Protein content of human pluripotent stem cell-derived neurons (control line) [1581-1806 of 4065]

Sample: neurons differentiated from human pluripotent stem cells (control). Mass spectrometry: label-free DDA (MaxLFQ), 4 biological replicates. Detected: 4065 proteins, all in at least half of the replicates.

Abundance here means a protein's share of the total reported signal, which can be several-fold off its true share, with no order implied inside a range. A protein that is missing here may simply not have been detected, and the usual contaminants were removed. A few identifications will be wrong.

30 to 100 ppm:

| Symbol | Protein |
| --- | --- |
| AAK1 | AP2-associated protein kinase 1 |
| AARSD1 | Alanyl-tRNA editing protein Aarsd1 |
| ACACA | Acetyl-CoA carboxylase 1 |
| ACSL3 | Fatty acid CoA ligase Acsl3 |
| ACTR10 | Actin-related protein 10 |
| ALDH4A1 | Delta-1-pyrroline-5-carboxylate dehydrogenase, mitochondrial |
| ANXA1 | Annexin A1 |
| AP1M1 | AP-1 complex subunit mu-1 |
| AP3B2 | AP-3 complex subunit beta-2 |
| ARF5 | ADP-ribosylation factor 5 |
| ARPP19 | cAMP-regulated phosphoprotein 19 |
| ARVCF | Splicing regulator ARVCF |
| ATAD1 | Outer mitochondrial transmembrane helix translocase |
| ATP1A2 | Sodium/potassium-transporting ATPase subunit alpha-2 |
| ATP5PF | ATP synthase peripheral stalk subunit F6, mitochondrial |
| ATP6V1D | V-type proton ATPase subunit D |
| ATP6V1F | V-type proton ATPase subunit F |
| ATP6V1H | V-type proton ATPase subunit H |
| BAX | Apoptosis regulator BAX |
| BCL2L13 | Bcl-2-like protein 13 |
| CA2 | Carbonic anhydrase 2 |
| CADM1 | Cell adhesion molecule 1 |
| CAPN1 | Calpain-1 catalytic subunit |
| CBR1 | Carbonyl reductase [NADPH] 1 |
| CCDC50 | Coiled-coil domain-containing protein 50 |
| CCNT2 | Cyclin-T2 |
| CD59 | CD59 glycoprotein |
| CDK11B/CDK11A | Cyclin-dependent kinase 11B |
| CEP41 | Centrosomal protein of 41 kDa |
| CGGBP1 | CGG triplet repeat-binding protein 1 |
| CHERP | Calcium homeostasis endoplasmic reticulum protein |
| CISD2 | CDGSH iron-sulfur domain-containing protein 2 |
| CLIP1 | CAP-Gly domain-containing linker protein 1 |
| CLTB | Clathrin light chain B |
| CMIP | C-Maf-inducing protein |
| COPS6 | COP9 signalosome complex subunit 6 |
| COX6C | Cytochrome c oxidase subunit 6C |
| CPD | Carboxypeptidase D |
| CRB2 | Protein crumbs homolog 2 |
| CRK | Adapter molecule crk |
| CROCC | Rootletin |
| CSNK1E | Casein kinase I isoform epsilon |
| CSNK2A2 | Casein kinase II subunit alpha' |
| CSRP2 | Cysteine and glycine-rich protein 2 |
| CSTF1 | Cleavage stimulation factor subunit 1 |
| CUL5 | Cullin-5 |
| CYRIA | CYFIP-related Rac1 interactor A |
| DAG1 | Dystroglycan 1 |
| DAZAP1 | DAZ-associated protein 1 |
| DCPS | m7GpppX diphosphatase |
| DCTN3 | Dynactin subunit 3 |
| DCTN6 | Dynactin subunit 6 |
| DDX18 | ATP-dependent RNA helicase DDX18 |
| DHX36 | ATP-dependent DNA/RNA helicase DHX36 |
| DNAJB6 | DnaJ homolog subfamily B member 6 |
| DNMT1 | DNA (cytosine-5)-methyltransferase 1 |
| DPM1 | Dolichol-phosphate mannosyltransferase subunit 1 |
| DPY30 | Protein dpy-30 homolog |
| DST | Dystonin |
| DUT | Deoxyuridine 5'-triphosphate nucleotidohydrolase, mitochondrial |
| EDC3 | Enhancer of mRNA-decapping protein 3 |
| EFNB3 | Ephrin-B3 |
| EIF4G3 | Eukaryotic translation initiation factor 4 gamma 3 |
| ENOPH1 | Enolase-phosphatase E1 |
| ENSA | Alpha-endosulfine |
| EPN1 | Epsin-1 |
| ERLIN2 | Erlin-2 |
| ESYT1 | Extended synaptotagmin-1 |
| FAM114A2 | Protein FAM114A2 |
| FAM171A2 | Protein FAM171A2 |
| FDXR | NADPH:adrenodoxin oxidoreductase, mitochondrial |
| FLOT1 | Flotillin-1 |
| FTO | Alpha-ketoglutarate-dependent dioxygenase FTO |
| GAR1 | H/ACA ribonucleoprotein complex subunit 1 |
| GATD1 | Glutamine amidotransferase-like class 1 domain-containing protein 1 |
| GBF1 | Golgi-specific brefeldin A-resistance guanine nucleotide exchange factor 1 |
| GEMIN5 | Gem-associated protein 5 |
| GNA13 | Guanine nucleotide-binding protein subunit alpha-13 |
| GNPDA1 | Glucosamine-6-phosphate deaminase 1 |
| GOLGA2 | Golgin subfamily A member 2 |
| GOLGB1 | Golgin subfamily B member 1 |
| GSK3A | Glycogen synthase kinase-3 alpha |
| GSS | Glutathione synthetase |
| GTPBP1 | GTP-binding protein 1 |
| H2BC19P/H2BC20P | Putative histone H2B type 2-D |
| HPF1 | Histone PARylation factor 1 |
| HYPK | Huntingtin-interacting protein K |
| IMPA1 | Inositol monophosphatase 1 |
| IQSEC1 | IQ motif and SEC7 domain-containing protein 1 |
| ITGB1 | Integrin beta-1 |
| IVD | Isovaleryl-CoA dehydrogenase, mitochondrial |
| KIDINS220 | Kinase D-interacting substrate of 220 kDa |
| KPNA2 | Importin subunit alpha-1 |
| LAMP1 | Lysosome-associated membrane glycoprotein 1 |
| LIMA1 | LIM domain and actin-binding protein 1 |
| LSM14B | Protein LSM14 homolog B |
| LSM3 | U6 snRNA-associated Sm-like protein LSm3 |
| LSM4 | U6 snRNA-associated Sm-like protein LSm4 |
| LYPLA1 | Acyl-protein thioesterase 1 |
| MAB21L1 | Putative nucleotidyltransferase MAB21L1 |
| MAP7D1 | MAP7 domain-containing protein 1 |
| MBD3 | Methyl-CpG-binding domain protein 3 |
| METAP1 | Methionine aminopeptidase 1 |
| METTL3 | N(6)-adenosine-methyltransferase catalytic subunit METTL3 |
| MFAP1 | Microfibrillar-associated protein 1 |
| MLLT11 | Protein AF1q |
| MMS19 | MMS19 nucleotide excision repair protein homolog |
| MOB1A/MOB1B | MOB kinase activator 1A |
| MRPL12/SLC25A10 | Large ribosomal subunit protein bL12m |
| MRPL44 | Large ribosomal subunit protein mL44 |
| MSI2 | RNA-binding protein Musashi homolog 2 |
| MTA2 | Metastasis-associated protein MTA2 |
| MXRA7 | Matrix-remodeling-associated protein 7 |
| NDUFA5 | NADH dehydrogenase [ubiquinone] 1 alpha subcomplex subunit 5 |
| NDUFA8 | NADH dehydrogenase [ubiquinone] 1 alpha subcomplex subunit 8 |
| NDUFA9 | NADH dehydrogenase [ubiquinone] 1 alpha subcomplex subunit 9, mitochondrial |
| NDUFS3 | NADH dehydrogenase [ubiquinone] iron-sulfur protein 3, mitochondrial |
| NDUFS6 | NADH dehydrogenase [ubiquinone] iron-sulfur protein 6, mitochondrial |
| NEB | Nebulin |
| NELFB | Negative elongation factor B |
| NOMO1/NOMO3/NOMO2 | BOS complex subunit NOMO1 |
| NPLOC4 | Nuclear protein localization protein 4 homolog |
| NRDC | Nardilysin |
| NSUN2 | RNA cytosine C(5)-methyltransferase NSUN2 |
| NUP133 | Nuclear pore complex protein Nup133 |
| NUP155 | Nuclear pore complex protein Nup155 |
| NUP50 | Nuclear pore complex protein Nup50 |
| PACSIN2 | Protein kinase C and casein kinase substrate in neurons protein 2 |
| PAIP1 | Polyadenylate-binding protein-interacting protein 1 |
| PBX1 | Pre-B-cell leukemia transcription factor 1 |
| PBX3 | Pre-B-cell leukemia transcription factor 3 |
| PDCD6 | Programmed cell death protein 6 |
| PDXP | Chronophin |
| PICALM | Phosphatidylinositol-binding clathrin assembly protein |
| PITHD1 | PITH domain-containing protein 1 |
| PLXNA3 | Plexin-A3 |
| PMVK | Phosphomevalonate kinase |
| POGZ | Pogo transposable element with ZNF domain |
| PPAT | Amidophosphoribosyltransferase |
| PPFIA3 | Liprin-alpha-3 |
| PPIG | Peptidyl-prolyl cis-trans isomerase G |
| PPM1E | Protein phosphatase 1E |
| PPP1R9B | Neurabin-2 |
| PPP2R5E | Serine/threonine-protein phosphatase 2A 56 kDa regulatory subunit epsilon isoform |
| PREX1 | Phosphatidylinositol 3,4,5-trisphosphate-dependent Rac exchanger 1 protein |
| PRPF3 | U4/U6 small nuclear ribonucleoprotein Prp3 |
| PSMD14 | 26S proteasome non-ATPase regulatory subunit 14 |
| PSMD5 | 26S proteasome non-ATPase regulatory subunit 5 |
| PSME3IP1 | PSME3-interacting protein |
| PXN | Paxillin |
| RAB18 | Ras-related protein Rab-18 |
| RAB35 | Ras-related protein Rab-35 |
| RAB5B | Ras-related protein Rab-5B |
| RABGAP1 | Rab GTPase-activating protein 1 |
| RALGAPB | Ral GTPase-activating protein subunit beta |
| RBM15 | RNA-binding protein 15 |
| RDH11 | Retinol dehydrogenase 11 |
| RFC4 | Replication factor C subunit 4 |
| RIC8A | Chaperone Ric-8A |
| RNF2 | E3 ubiquitin-protein ligase RING2 |
| RRBP1 | Ribosome-binding protein 1 |
| RSF1 | Remodeling and spacing factor 1 |
| RSL1D1 | Ribosomal L1 domain-containing protein 1 |
| SACS | Sacsin |
| SCAF4 | SR-related and CTD-associated factor 4 |
| SCLY | Selenocysteine lyase |
| SEC16A | Protein transport protein Sec16A |
| SEC23B | Protein transport protein Sec23B |
| SEC61A1 | Protein transport protein Sec61 subunit alpha isoform 1 |
| SELENOH | Selenoprotein H |
| SH3GLB1 | Endophilin-B1 |
| SHPK | Sedoheptulokinase |
| SHROOM2 | Protein Shroom2 |
| SLC17A6 | Vesicular glutamate transporter 2 |
| SLC1A2 | Excitatory amino acid transporter 2 |
| SLIRP | SRA stem-loop-interacting RNA-binding protein, mitochondrial |
| SMS | Spermine synthase |
| SNRPD1 | Small nuclear ribonucleoprotein Sm D1 |
| SNX1 | Sorting nexin-1 |
| SNX12 | Sorting nexin-12 |
| SNX6 | Sorting nexin-6 |
| SPIN1 | Spindlin-1 |
| SRGAP2 | SLIT-ROBO Rho GTPase-activating protein 2 |
| SRR | Serine racemase |
| SRRM1 | Serine/arginine repetitive matrix protein 1 |
| SSR1 | Translocon-associated protein subunit alpha |
| STRN3 | Striatin-3 |
| STRN4 | Striatin-4 |
| STT3A | Dolichyl-diphosphooligosaccharide--protein glycosyltransferase subunit STT3A |
| STT3B | Dolichyl-diphosphooligosaccharide--protein glycosyltransferase subunit STT3B |
| TASOR | Protein TASOR |
| TCEAL3/TCEAL5/TCEAL6 | Transcription elongation factor A protein-like 3 |
| TERF2 | Telomeric repeat-binding factor 2 |
| TFCP2 | Alpha-globin transcription factor CP2 |
| THSD7A | Thrombospondin type-1 domain-containing protein 7A |
| TMED4 | Transmembrane emp24 domain-containing protein 4 |
| TMEM35A | Novel acetylcholine receptor chaperone |
| TMOD2 | Tropomodulin-2 |
| TOMM40 | Mitochondrial import receptor subunit TOM40 homolog |
| TPBG | Trophoblast glycoprotein |
| TRA2A | Transformer-2 protein homolog alpha |
| TRAFD1 | TRAF-type zinc finger domain-containing protein 1 |
| TRIM36 | E3 ubiquitin-protein ligase TRIM36 |
| TTC1 | Tetratricopeptide repeat protein 1 |
| TXN2 | Thioredoxin, mitochondrial |
| UBLCP1 | Ubiquitin-like domain-containing CTD phosphatase 1 |
| UFD1 | Ubiquitin recognition factor in ER-associated degradation protein 1 |
| UFL1 | E3 UFM1-protein ligase 1 |
| UMPS | Uridine 5'-monophosphate synthase |
| UQCRH | Cytochrome b-c1 complex subunit 6, mitochondrial |
| VANGL2 | Vang-like protein 2 |
| VPS11 | Vacuolar protein sorting-associated protein 11 homolog |
| VPS26A | Vacuolar protein sorting-associated protein 26A |
| VPS26B | Vacuolar protein sorting-associated protein 26B |
| VPS45 | Vacuolar protein sorting-associated protein 45 |
| VPS4B | Vacuolar protein sorting-associated protein 4B |
| VTA1 | Vacuolar protein sorting-associated protein VTA1 homolog |
| WASF1 | Actin-binding protein WASF1 |
| WBP11 | WW domain-binding protein 11 |
| WDR37 | WD repeat-containing protein 37 |
| WDR5 | WD repeat-containing protein 5 |
| WNK1 | Serine/threonine-protein kinase WNK1 |
| XRCC1 | DNA repair protein XRCC1 |
| YTHDC1 | YTH domain-containing protein 1 |
| ZNF462 | Zinc finger protein 462 |
| ZNF521 | Zinc finger protein 521 |